Cytochrome b-c1 complex subunit 7 (UQCRB) in Cavia porcellus

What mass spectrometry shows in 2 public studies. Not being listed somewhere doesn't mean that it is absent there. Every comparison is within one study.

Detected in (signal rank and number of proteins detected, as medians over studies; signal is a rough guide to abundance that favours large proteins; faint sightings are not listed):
retina	rank 1200 of 6600 (1 study)
cochlea	rank 720 of 1300 (1 study)
sclera	rank 2000 of 6100 (1 study)
choroid	rank 3400 of 6700 (1 study)